Title: Whole-cell proteome of mouse C2C12 myoblasts after Psme3 knockdown versus control siRNA

PSME3, also called PA28γ or REGγ, is a nuclear proteasome activator that forms homoheptamers and can also act independently of the proteasome. Here mouse C2C12 myoblasts were depleted of PSME3 with siRNA and compared with cells given a control siRNA against luciferase. Whole-cell lysates were profiled by label-free mass spectrometry.

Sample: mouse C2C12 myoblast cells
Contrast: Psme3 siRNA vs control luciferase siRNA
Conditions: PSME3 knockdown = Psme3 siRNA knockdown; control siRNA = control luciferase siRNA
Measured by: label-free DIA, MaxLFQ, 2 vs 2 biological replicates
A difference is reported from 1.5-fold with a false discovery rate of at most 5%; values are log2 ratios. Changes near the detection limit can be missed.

Of 6951 proteins compared, 45 were higher and 53 lower in “PSME3 knockdown” than in “control siRNA”.

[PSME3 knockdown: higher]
gene	protein_id	description	log2_ratio	replicates_agreeing	q
Enpp3	Q6DYE8	Ectonucleotide pyrophosphatase/phosphodiesterase family member 3	+1.2	2/2	0.02
Enpp1	P06802	Ectonucleotide pyrophosphatase/phosphodiesterase family member 1	+1.1	2/2	0.02
Col6a1	Q04857	Collagen alpha-1(VI) chain	+1.1	2/2	0.01
Col3a1	P08121	Collagen alpha-1(III) chain	+1.0	2/2	0.01
Nars1	Q8BP47	Asparagine--tRNA ligase, cytoplasmic	+1.0	2/2	0.002
Mapk7	Q9WVS8	Mitogen-activated protein kinase 7	+1.0	2/2	0.01
Aldh1a3	Q9JHW9	Retinaldehyde dehydrogenase 3	+1.0	2/2	0.03
Ca3	P16015	Carbonic anhydrase 3	+0.9	2/2	0.04
Itgb3	O54890	Integrin beta-3	+0.9	2/2	0.008
Col5a1	O88207	Collagen alpha-1(V) chain	+0.9	2/2	0.03
Slc39a14	Q75N73	Metal cation symporter ZIP14	+0.9	2/2	0.03
B4galt1	P15535	Beta-1,4-galactosyltransferase 1	+0.9	2/2	0.01
Col12a1	Q60847	Collagen alpha-1(XII) chain	+0.9	2/2	0.04
Slc35b1	P97858	Solute carrier family 35 member B1	+0.9	2/2	0.05
Clmp	Q8R373	CXADR-like membrane protein	+0.9	2/2	0.04
Ccn2	P29268	CCN family member 2	+0.8	2/2	0.02
Rcn3	Q8BH97	Reticulocalbin-3	+0.8	2/2	0.01
Lrrc58	Q3UGP9	Leucine-rich repeat-containing protein 58	+0.8	2/2	0.01
Cav1	P49817	Caveolin-1	+0.8	2/2	0.01
Ogdhl	B2RXT3	oxoglutarate dehydrogenase (succinyl-transferring)	+0.8	2/2	0.04
Tbpl1	P62340	TATA box-binding protein-like 1	+0.8	2/2	0.05
Vcan	Q62059	Versican core protein	+0.7	2/2	0.03
Usp11	Q99K46	Ubiquitin carboxyl-terminal hydrolase 11	+0.7	2/2	0.04
Serpinb1a	Q9D154	Leukocyte elastase inhibitor A	+0.7	2/2	0.02
Csad	Q9DBE0	Cysteine sulfinic acid decarboxylase	+0.7	2/2	0.05
Csrp2	P97314	Cysteine and glycine-rich protein 2	+0.7	2/2	0.01
Atp2b4	Q6Q477	Plasma membrane calcium-transporting ATPase 4	+0.7	2/2	0.04
Gpt2	Q8BGT5	Alanine aminotransferase 2	+0.7	2/2	0.01
Map1b	P14873	Microtubule-associated protein 1B	+0.7	2/2	0.01
Dpysl3	Q62188	Dihydropyrimidinase-related protein 3	+0.7	2/2	0.02
Lgr6	Q3UVD5	Leucine-rich repeat-containing G-protein coupled receptor 6	+0.7	2/2	0.02
Mettl9	Q9EPL4	Protein-L-histidine N-pros-methyltransferase	+0.7	2/2	0.04
Glul	P15105	Glutamine synthetase	+0.6	2/2	0.01
Fstl1	Q62356	Follistatin-related protein 1	+0.6	2/2	0.05
Rtl8b	Q9D1F0	CAAX box 1 homolog A (Human)	+0.6	2/2	0.03
Mmp14	P53690	Matrix metalloproteinase-14	+0.6	2/2	0.03
Neo1	P97798	Neogenin	+0.6	2/2	0.01
F3	P20352	Tissue factor	+0.6	2/2	0.05
C4b	P01029	Complement C4-B	+0.6	2/2	0.01
Glipr2	Q9CYL5	Golgi-associated plant pathogenesis-related protein 1	+0.6	2/2	0.02
Itgav	P43406	Integrin alpha-V	+0.6	2/2	0.01
Col6a3	E9PWQ3	Collagen, type VI, alpha 3	+0.6	2/2	0.01
Myadm	O35682	Myeloid-associated differentiation marker	+0.6	2/2	0.03
Prkd3	Q8K1Y2	Serine/threonine-protein kinase D3	+0.6	2/2	0.03
Nid1	P10493	Nidogen-1	+0.6	2/2	0.02

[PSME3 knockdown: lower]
gene_name	accession	protein_name	log2_ratio	replicates_agreeing	q
Psme3	P61290	Proteasome activator complex subunit 3	-4.0	2/2	3e-06
Aldh3a1	P47739	Aldehyde dehydrogenase, dimeric NADP-preferring	-1.7	2/2	0.0009
Ganab	Q8BHN3	Neutral alpha-glucosidase AB	-1.3	2/2	0.0009
Nptx1	Q62443	Neuronal pentraxin-1	-1.2	2/2	0.01
Adss1	P28650	Adenylosuccinate synthetase isozyme 1	-1.2	2/2	0.001
Prl2c2	P04095	Prolactin-2C2	-1.2	2/2	0.02
Ctsh	P49935	Pro-cathepsin H	-1.1	2/2	0.02
Cp	Q61147	Ceruloplasmin	-0.9	2/2	0.02
Gpnmb	Q99P91	Transmembrane glycoprotein NMB	-0.9	2/2	0.04
Ormdl1	Q921I0	ORM1-like protein 1	-0.9	2/2	0.03
Pdzd11	Q9CZG9	PDZ domain-containing protein 11	-0.8	2/2	0.04
Coq9	Q8K1Z0	Ubiquinone biosynthesis protein COQ9, mitochondrial	-0.8	2/2	0.04
Gsta4	P24472	Glutathione S-transferase A4	-0.8	2/2	0.01
Trappc3	O55013	Trafficking protein particle complex subunit 3	-0.8	2/2	0.05
Uqcrb	Q9D855	Cytochrome b-c1 complex subunit 7	-0.8	2/2	0.02
Sod3	O09164	Extracellular superoxide dismutase [Cu-Zn]	-0.8	2/2	0.02
Acad8	Q9D7B6	Isobutyryl-CoA dehydrogenase, mitochondrial	-0.8	2/2	0.01
Spp1	P10923	Osteopontin	-0.8	2/2	0.02
Grem1	O70326	Gremlin-1	-0.8	2/2	0.009
Mylk2	Q8VCR8	Myosin light chain kinase 2, skeletal/cardiac muscle	-0.8	2/2	0.01
Plgrkt	Q9D3P8	Plasminogen receptor (KT)	-0.8	2/2	0.04
Nqo1	Q64669	NAD(P)H dehydrogenase [quinone] 1	-0.8	2/2	0.008
Rab11fip1	Q9D620	Rab11 family-interacting protein 1	-0.8	2/2	0.02
Hmga2	P52927	High mobility group protein HMGI-C	-0.8	2/2	0.03
Psmc3ip	O35047	Homologous-pairing protein 2 homolog	-0.7	2/2	0.05
Rftn1	Q6A0D4	Raftlin	-0.7	2/2	0.03
Gsta2/Gsta1	P10648	Glutathione S-transferase A2	-0.7	2/2	0.05
Dis3l	Q8C0S1	DIS3-like exonuclease 1	-0.7	2/2	0.03
Kyat3	Q71RI9	Kynurenine--oxoglutarate transaminase 3	-0.7	2/2	0.04
Gsto1	O09131	Glutathione S-transferase omega-1	-0.7	2/2	0.04
Cadm1	Q8R5M8	Cell adhesion molecule 1	-0.7	2/2	0.01
Mrpl17	Q9D8P4	Large ribosomal subunit protein bL17m	-0.7	2/2	0.01
Tkt	P40142	Transketolase	-0.7	2/2	0.01
Atp5mf	P56135	ATP synthase F(0) complex subunit f, mitochondrial	-0.7	2/2	0.04
Wdr37	Q8CBE3	WD repeat-containing protein 37	-0.7	2/2	0.03
Cyc1	Q9D0M3	Cytochrome c1, heme protein, mitochondrial	-0.7	2/2	0.02
Cpe	Q00493	Carboxypeptidase E	-0.7	2/2	0.01
Thbd	P15306	Thrombomodulin	-0.7	2/2	0.02
Tinagl1	Q99JR5	Tubulointerstitial nephritis antigen-like	-0.6	2/2	0.05
Ero1a	Q8R180	ERO1-like protein alpha	-0.6	2/2	0.01
Cd14	P10810	Monocyte differentiation antigen CD14	-0.6	2/2	0.03
Atp5po	Q9DB20	ATP synthase peripheral stalk subunit OSCP, mitochondrial	-0.6	2/2	0.05
Cst3	P21460	Cystatin-C	-0.6	2/2	0.04
Mpv17	P19258	Mitochondrial inner membrane protein Mpv17	-0.6	2/2	0.02
Prorsd1	Q9D820	Prolyl-tRNA synthetase associated domain-containing protein 1	-0.6	2/2	0.05
Nfu1	Q9QZ23	NFU1 iron-sulfur cluster scaffold homolog, mitochondrial	-0.6	2/2	0.03
Nagpa	Q8BJ48	N-acetylglucosamine-1-phosphodiester alpha-N-acetylglucosaminidase	-0.6	2/2	0.03
Snrpg	P62309	Small nuclear ribonucleoprotein G	-0.6	2/2	0.02
Prdx6	O08709	Peroxiredoxin-6	-0.6	2/2	0.03
Xdh	Q00519	Xanthine dehydrogenase/oxidase	-0.6	2/2	0.01
Mtpn	P62774	Myotrophin	-0.6	2/2	0.03
Lgals3	P16110	Galectin-3	-0.6	2/2	0.02
Ndufb6	Q3UIU2	NADH dehydrogenase [ubiquinone] 1 beta subcomplex subunit 6	-0.6	2/2	0.02

Apart from PSME3 itself, several extracellular matrix and adhesion proteins rise, including collagens III, V, VI and XII, versican, caveolin-1 and integrin beta-3. Detoxifying enzymes such as glutathione S-transferases A1/A2 and A4, NQO1 and ALDH3A1 fall. Changes come from a single siRNA treatment, so some off-target contribution cannot be excluded.